**Stool bile acids in people with an ileal pouch after colectomy for ulcerative colitis versus familial adenomatous polyposis**

Both groups had their colon removed and an ileal pouch-anal anastomosis built from the terminal ileum. One group had the operation for ulcerative colitis and the other for familial adenomatous polyposis, an inherited polyp syndrome without chronic inflammation. Stool from people taking neither antibiotics nor probiotics was analysed with a targeted bile acid LC-MS/MS panel. Pouch bacteria convert primary bile acids into secondary bile acids by 7α-dehydroxylation.

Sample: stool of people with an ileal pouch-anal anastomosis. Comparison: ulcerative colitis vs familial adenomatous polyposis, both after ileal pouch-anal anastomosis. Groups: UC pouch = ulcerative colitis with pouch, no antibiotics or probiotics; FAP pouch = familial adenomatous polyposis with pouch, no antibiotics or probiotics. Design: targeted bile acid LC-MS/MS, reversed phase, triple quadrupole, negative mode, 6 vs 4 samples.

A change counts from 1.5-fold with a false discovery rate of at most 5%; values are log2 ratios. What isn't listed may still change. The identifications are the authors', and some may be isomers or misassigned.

Of 22 compounds compared, none was higher and 2 lower in “UC pouch” than in “FAP pouch”.

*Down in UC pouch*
Name,Log2 fold change,Same direction in
Lithocholic acid,-5.1,6/6

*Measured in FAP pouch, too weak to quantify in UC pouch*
Metabolite,Replicates detected
Deoxycholic acid,4/4

Two secondary bile acids produced by bacterial 7α-dehydroxylation are lower in the ulcerative colitis pouches: lithocholic acid is reduced, and deoxycholic acid was not detected in them. This points to weaker bacterial conversion of bile acids in pouches made for ulcerative colitis. The groups are small and consist of different individuals, so diet, medication and time since surgery may also contribute.